== Homo sapiens 2-iminobutanoate/2-iminopropanoate deaminase (RIDA) [P52758] (entries 1 to 249 of 748) ==

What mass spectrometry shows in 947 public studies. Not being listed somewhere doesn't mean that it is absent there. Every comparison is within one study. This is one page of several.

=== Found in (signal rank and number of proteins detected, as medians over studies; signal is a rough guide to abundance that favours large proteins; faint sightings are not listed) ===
- primary hepatocytes; no. 67 of 4900 (3 studies, 58 to 74)
- hepatocytes; no. 99 of 3500 (7 studies, 20 to 210)
- bile; no. 75 of 2000 (2 studies, 74 to 76)
- hepatocyte spheroids; no. 110 of 3200 (3 studies, 100 to 310)
- liver; no. 140 of 4700 (21 studies, middle half 88 to 240)
- motor cortex; no. 120 of 3000 (1 study)
- HepaRG cells; no. 150 of 2200 (3 studies, 110 to 200)
- kidney cortex; no. 240 of 4600 (2 studies, 220 to 260)
- kidney tubulointerstitium; no. 320 of 6800 (1 study)
- kidney tubules; no. 310 of 5000 (1 study)
- telencephalic organoids; no. 370 of 5900 (1 study)
- kidney; no. 300 of 2700 (10 studies, middle half 120 to 540)
- liver metastasis; no. 520 of 7000 (1 study)
- amygdala; no. 270 of 1700 (1 study)
- HCC1937 cells; no. 490 of 4100 (1 study)
- brainstem; no. 500 of 4000 (1 study)
- white matter; no. 400 of 2600 (5 studies, 260 to 2400)
- frontal cortex; no. 490 of 3700 (5 studies, 360 to 1900)
- substantia nigra; no. 470 of 3200 (4 studies, 130 to 680)
- jejunal enterocytes; no. 660 of 6200 (1 study)
- entorhinal cortex; no. 590 of 4800 (1 study)
- blood; no. 260 of 950 (1 study)
- tubulointerstitium; no. 310 of 1300 (1 study)
- brain organoids (Homo sapiens with Oropouche virus); no. 630 of 5200 (1 study)
- hippocampus; no. 570 of 4100 (4 studies, 460 to 620)
- anterior lens capsule; no. 650 of 5500 (1 study)
- brain; no. 620 of 4700 (5 studies, 220 to 1300)
- HMy2.C1R cells; no. 850 of 7700 (1 study)
- dorsolateral prefrontal cortex; no. 530 of 2800 (1 study)
- glomeruli; no. 630 of 4000 (2 studies, 450 to 810)
- CA1 region of hippocampus; no. 730 of 5300 (1 study)
- differentiated neurons; no. 580 of 3200 (1 study)
- sensorimotor cortex; no. 580 of 3200 (1 study)
- neural retina; no. 290 of 810 (1 study)
- LGG275 astrocytoma cells; no. 750 of 5300 (1 study)
- kidney organoids; no. 640 of 3800 (2 studies, 210 to 1100)
- lens; no. 310 of 880 (2 studies, 110 to 500)
- A431 cells; no. 820 of 6200 (4 studies, 630 to 3600)
- perirhinal cortex; no. 760 of 4900 (1 study)
- UMRC-2 cells; no. 540 of 2400 (1 study)
- left ventricle; no. 800 of 5000 (5 studies, 690 to 1400)
- Huh-7 Lunet cells; no. 590 of 2700 (1 study)
- middle temporal gyrus; no. 640 of 3200 (1 study)
- liver spheroids; no. 690 of 3700 (2 studies, 390 to 1000)
- semen; no. 490 of 1800 (1 study)
- teratoma; no. 700 of 3400 (1 study)
- hepatic progenitor cells; no. 690 of 3400 (1 study)
- hair shaft; no. 250 of 440 (1 study)
- olfactory bulb; no. 670 of 3000 (2 studies, 390 to 950)
- ChiPS4 cells; no. 760 of 3900 (1 study)
- brainstem organoids; no. 690 of 3000 (1 study)
- jejunal enteroids; no. 1000 of 6700 (1 study)
- subcutaneous adipose tissue; no. 790 of 3900 (3 studies, 780 to 1400)
- mammary xenograft tumor (Homo sapiens with Mus musculus); no. 1200 of 8100 (1 study)
- occipital artery; no. 850 of 4200 (1 study)
- LP-1 cells; no. 1200 of 8100 (1 study)
- sweat; no. 410 of 920 (2 studies, 400 to 420)
- high-grade glioma; no. 810 of 3500 (2 studies, 710 to 900)
- retinal pigment epithelium; no. 1200 of 7100 (1 study)
- pancreatic ductal adenocarcinoma xenograft (Homo sapiens with Mus musculus); no. 750 of 2800 (1 study)
- cerebellar cortex; no. 560 of 1500 (1 study)
- urine; no. 650 of 2000 (7 studies, 450 to 1500)
- jejunal mucosa; no. 1200 of 6400 (1 study)
- left atrium; no. 1100 of 5300 (1 study)
- right atrial appendage; no. 930 of 3900 (1 study)
- right atrium; no. 1100 of 5200 (2 studies, 930 to 1300)
- SK-N-BE(2)-C cells; no. 1100 of 4700 (1 study)
- cerebral cortex; no. 1100 of 5500 (5 studies, 520 to 2200)
- double-positive cells; no. 1200 of 5800 (1 study)
- cerebellum; no. 960 of 3700 (4 studies, 400 to 1000)
- A2780 cells; no. 1200 of 6100 (4 studies, 630 to 2800)
- iPSC-derived dopaminergic neurons; no. 1500 of 8800 (1 study)
- heart; no. 930 of 3500 (4 studies, 610 to 1600)
- medial ganglionic eminence; no. 440 of 760 (1 study)
- hepatocyte-like cells; no. 910 of 3300 (1 study)
- choroid plexus organoids; no. 1300 of 6300 (1 study)
- BLM cells; no. 1400 of 7700 (1 study)
- prefrontal cortex; no. 650 of 1600 (3 studies, 260 to 2000)
- Ewing sarcoma xenograft tumors (Homo sapiens with Mus musculus); no. 1200 of 5600 (1 study)
- differentiated neural progenitor cells; no. 1300 of 5900 (1 study)
- skin organoid epidermis; no. 1400 of 7100 (1 study)
- interventricular septum; no. 1200 of 5400 (1 study)
- colon cancer cells; no. 1300 of 6100 (1 study)
- hippocampal graft (Homo sapiens with Mus musculus); no. 1500 of 7600 (1 study)
- myocardium; no. 890 of 2800 (1 study)
- PSN1 cells; no. 1600 of 8900 (1 study)
- skeletal muscle; no. 900 of 2800 (10 studies, middle half 770 to 1200)
- A431/CCKBR cells; no. 1000 of 3500 (1 study)
- MCF-7 cells; no. 1200 of 4600 (29 studies, middle half 750 to 1500)
- dentate gyrus; no. 1200 of 4900 (1 study)
- lateral ganglionic eminence; no. 500 of 770 (1 study)
- LUHMES cells; no. 1200 of 4700 (2 studies, 710 to 1800)
- Caki-2 cells; no. 540 of 910 (1 study)
- embryonic stem cells; no. 1500 of 7100 (6 studies, 1000 to 3400)
- small intestine epithelium; no. 540 of 890 (1 study)
- SW1463 cells; no. 1700 of 8600 (1 study)
- medulla oblongata; no. 1000 of 2900 (1 study)
- prostate cancer organoids; no. 1600 of 7100 (1 study)
- iPSC-derived retinal pigment epithelium; no. 1600 of 7600 (1 study)
- adrenal gland; no. 1500 of 6300 (3 studies, 340 to 2400)
- cerebral organoids; no. 1400 of 5400 (9 studies, middle half 1100 to 1600)
- OCI cells; no. 1000 of 2900 (1 study)
- iPSC-derived cardiomyocyte differentiation culture; no. 1300 of 4400 (1 study)
- Caco-2 cells; no. 1300 of 4900 (6 studies, 640 to 1900)
- SK-OV-3 cells; no. 700 of 1300 (2 studies, 360 to 1000)
- DU145 cells; no. 1500 of 6200 (2 studies, 780 to 2300)
- left ventricle myocardium; no. 1000 of 2700 (2 studies, 870 to 1200)
- EBC-1 cells; no. 1400 of 5000 (2 studies, 1100 to 1700)
- right ventricle myocardium; no. 1000 of 2600 (1 study)
- valve interstitial cells; no. 1700 of 7600 (1 study)
- mobilized peripheral blood CD34+ cells; no. 1800 of 8300 (1 study)
- medulloblastoma tumor; no. 1800 of 8300 (1 study)
- articular chondrocytes; no. 1700 of 7200 (1 study)
- T47D cells; no. 1200 of 3800 (5 studies, 620 to 2600)
- adipocytes; no. 1200 of 3700 (2 studies, 840 to 1600)
- KM12SM cells; no. 1600 of 6700 (1 study)
- Huh7 cells; no. 1700 of 7400 (9 studies, middle half 1200 to 2000)
- retina; no. 1300 of 4100 (2 studies, 900 to 1700)
- adrenal medulla; no. 980 of 2400 (1 study)
- occipital cortex; no. 1200 of 3800 (1 study)
- neurons; no. 1500 of 5800 (1 study)
- blastocyst; no. 1500 of 5800 (1 study)
- meninges; no. 1000 of 2400 (1 study)
- intestinal organoid monolayers (Homo sapiens with microbial community); no. 1600 of 6300 (1 study)
- iPSC-derived midbrain progenitor cells; no. 1700 of 6700 (1 study)
- lung adenocarcinoma cells; no. 1700 of 7100 (2 studies, 810 to 2600)
- red blood cells; no. 610 of 880 (2 studies, 570 to 650)
- visceral adipose tissue; no. 810 of 1600 (1 study)
- cerebrospinal fluid; no. 640 of 960 (2 studies, 550 to 720)
- HEK293A cells; no. 1400 of 4400 (1 study)
- glomerulus; no. 890 of 1900 (3 studies, 180 to 1300)
- heart left ventricle; no. 1200 of 3100 (5 studies, 490 to 1600)
- Huh1 cells; no. 1600 of 5900 (2 studies, 710 to 2500)
- MOLM-13 cells; no. 1800 of 7600 (2 studies, 1300 to 2400)
- Huh7 cells (Homo sapiens with MERS coronavirus); no. 1800 of 6900 (1 study)
- induced pluripotent stem cells; no. 1800 of 7200 (19 studies, middle half 1400 to 2400)
- exocrine pancreas; no. 1600 of 5800 (2 studies, 1600 to 1700)
- medulloblastoma; no. 1900 of 7700 (2 studies, 1800 to 2000)
- HT-29 cells; no. 1900 of 7500 (5 studies, 1700 to 3700)
- pancreatic neuroendocrine neoplasm; no. 1800 of 7000 (1 study)
- 293T cells; no. 1900 of 7600 (1 study)
- synovial fibroblasts; no. 1700 of 6000 (1 study)
- HEK293 Flp-In cells; no. 2000 of 8400 (1 study)
- soleus muscle; no. 1500 of 4700 (2 studies, 820 to 2200)
- OCI-AML2 cells; no. 1500 of 4400 (1 study)
- BE(2)-C cells; no. 1600 of 5400 (2 studies, 590 to 2700)
- RT-112 cells; no. 1100 of 2600 (2 studies, 800 to 1500)
- myospheres; no. 1100 of 2500 (1 study)
- premotor cortex; no. 1400 of 3700 (1 study)
- OVCAR-3 cells; no. 1800 of 6000 (2 studies, 1300 to 2200)
- MCF7 and T47D cells; no. 2000 of 7400 (1 study)
- HAP1 cells; no. 1900 of 7100 (11 studies, middle half 1600 to 2300)
- pancreas; no. 1500 of 4400 (4 studies, 1400 to 1700)
- 293T cells (Homo sapiens with Severe acute respiratory syndrome coronavirus 2); no. 2000 of 7600 (1 study)
- rectal cancer; no. 1500 of 4000 (1 study)
- Mast97 cells; no. 2200 of 8700 (1 study)
- H1944 cells; no. 1200 of 2700 (1 study)
- germinal vesicle oocytes; no. 1800 of 6000 (1 study)
- 2-cell embryo; no. 1800 of 6100 (1 study)
- AsPC-1 cells; no. 1700 of 5300 (2 studies, 1500 to 2000)
- LNCaP cells; no. 1800 of 6000 (7 studies, 1400 to 2100)
- MAST109 cells; no. 2200 of 8700 (1 study)
- intrahepatic cholangiocarcinoma cell lines; no. 1200 of 2700 (1 study)
- metastatic pancreatic ductal adenocarcinoma tumor; no. 2000 of 7000 (1 study)
- skeletal muscle fibers; no. 1200 of 2300 (2 studies, 1000 to 1300)
- iPSC-derived cardiomyocytes; no. 1900 of 6100 (6 studies, 970 to 4400)
- Caki-1 cells; no. 1100 of 2200 (1 study)
- tumor-associated macrophages; no. 1700 of 4700 (2 studies, 1500 to 1800)
- temporal artery; no. 1600 of 4200 (1 study)
- induced hepatocytes; no. 1900 of 5900 (1 study)
- AMO-1 cells; no. 1500 of 3900 (2 studies, 1400 to 1600)
- NCI-H660 cells; no. 2400 of 9500 (1 study)
- gastric cancer cell lines; no. 2100 of 7500 (1 study)
- leukemic stem/progenitor cells; no. 2200 of 7800 (1 study)
- MCF10A cells; no. 1700 of 4900 (8 studies, middle half 1600 to 2400)
- skeletal muscle myotubes; no. 1500 of 3400 (2 studies, 910 to 2000)
- SK-N-BE(2) cells; no. 2000 of 6600 (2 studies, 1300 to 2700)
- Huh7 cells (Homo sapiens with SARS coronavirus); no. 2000 of 6500 (1 study)
- H9 embryonic stem cells; no. 1700 of 4600 (1 study)
- NIH:OVCAR-3 cells; no. 1800 of 4900 (1 study)
- Caco-2 cells (Homo sapiens with Severe acute respiratory syndrome coronavirus 2); no. 1800 of 5100 (4 studies, 1100 to 3500)
- BT-474 cells; no. 2000 of 6100 (3 studies, 1700 to 2200)
- NCI-H1975 cells; no. 2200 of 7900 (1 study)
- MEL202 R625G-DEG cells; no. 2300 of 7900 (1 study)
- Huh7 xenograft tumor (Homo sapiens with Mus musculus); no. 1700 of 4400 (1 study)
- metastatic tumor; no. 1200 of 2100 (1 study)
- KCNR cells; no. 2400 of 8700 (1 study)
- pancreatic duct-like organoids; no. 1600 of 3900 (1 study)
- tumor; no. 2100 of 6200 (1 study)
- OE19 cells; no. 1500 of 3200 (1 study)
- Hs 578T cells; no. 2000 of 5600 (2 studies, 1400 to 2500)
- embryoid bodies; no. 2200 of 7200 (1 study)
- Calu-3 cells; no. 2300 of 7400 (2 studies, 1600 to 2900)
- RKO cells; no. 2000 of 5600 (8 studies, middle half 1200 to 2300)
- neural stem cells; no. 2500 of 8400 (2 studies, 2200 to 2700)
- meningioma; no. 1200 of 2100 (1 study)
- iPSC-derived neurons; no. 2200 of 6900 (5 studies, 1600 to 4900)
- microglia; no. 2300 of 7200 (1 study)
- MRC-5 cells; no. 2100 of 5900 (1 study)
- brown adipocytes; no. 1500 of 3100 (1 study)
- skin tumor; no. 2200 of 6500 (1 study)
- Flp-In 293 cells; no. 2400 of 7700 (1 study)
- RMG-1 cells; no. 1400 of 2500 (1 study)
- KM12C cells; no. 2200 of 6800 (1 study)
- glioblastoma tumor; no. 1500 of 3100 (1 study)
- glioblastoma cells; no. 1600 of 3400 (6 studies, 990 to 4800)
- Calu-3 cells (Homo sapiens with Severe acute respiratory syndrome coronavirus 2); no. 2400 of 7400 (4 studies, 1700 to 3500)
- cartilage chondrocytes; no. 1500 of 3100 (1 study)
- K562 cells; no. 2100 of 5900 (21 studies, middle half 1600 to 2500)
- SK-MEL-147 cells; no. 2500 of 8000 (1 study)
- NT2-D1 cells; no. 1900 of 4800 (1 study)
- PC-3 and PC-3M cells; no. 1400 of 2600 (1 study)
- LNCaP AI cells; no. 2300 of 6700 (1 study)
- MCF7-TR cells; no. 1600 of 3100 (1 study)
- HEK293T cells; no. 2100 of 5600 (36 studies, middle half 1600 to 2500)
- Huh7 cells (Homo sapiens with Severe acute respiratory syndrome coronavirus 2); no. 2100 of 5900 (2 studies, 1800 to 2500)
- pluripotent stem cells; no. 2100 of 5600 (1 study)
- temporal lobe; no. 1700 of 3800 (1 study)
- neural progenitor cells; no. 2400 of 7300 (3 studies, 760 to 2500)
- low-grade serous ovarian carcinoma cell lines; no. 2100 of 5500 (1 study)
- lymphoma cell lines; no. 2700 of 9100 (1 study)
- sperm; no. 1300 of 2300 (3 studies, 450 to 1400)
- bile duct; no. 1900 of 4600 (1 study)
- skin fibroblasts; no. 2000 of 5000 (4 studies, 600 to 2100)
- PC-3 cells; no. 2300 of 6600 (8 studies, middle half 2100 to 2600)
- dermal fibroblasts; no. 2100 of 5700 (6 studies, 2000 to 2800)
- HMEC-1 cells; no. 1600 of 3300 (1 study)
- C1R cells; no. 1300 of 2200 (1 study)
- KYSE-270 cells; no. 2600 of 8300 (1 study)
- SCaBER cells; no. 2100 of 5400 (1 study)
- colorectal tumor; no. 2200 of 6100 (3 studies, 1400 to 2500)
- H1975 cells; no. 1600 of 3000 (1 study)
- HCT-15 cells; no. 2200 of 5900 (2 studies, 620 to 3800)
- chronic lymphocytic leukemia cells; no. 1800 of 4000 (2 studies, 1400 to 2200)
- type 1 skeletal muscle fibers; no. 1200 of 1900 (1 study)
- iPSC-derived cortical neurons; no. 2100 of 5500 (2 studies, 1000 to 3200)
- DAOY cells; no. 2400 of 7000 (1 study)
- 1321N1 cells; no. 3000 of 11000 (1 study)
- KURAMOCHI cells; no. 2100 of 5100 (1 study)
- H1792 cells; no. 1600 of 2900 (1 study)
- SIG-M5 cells; no. 2200 of 5800 (1 study)
- bronchoalveolar lavage fluid; no. 1300 of 2000 (1 study)
- GP2d cells; no. 2300 of 6200 (1 study)
- SNU-387 cells; no. 2300 of 6300 (2 studies, 1600 to 3100)
- osteosarcoma cells; no. 2500 of 7100 (1 study)
- NUGC-4 cells; no. 1400 of 2300 (1 study)
- RD cells; no. 2600 of 7700 (2 studies, 2500 to 2700)
- patient-derived tumoroids; no. 2400 of 6600 (1 study)
- mammary epithelial and breast cancer cell lines; no. 1900 of 4300 (1 study)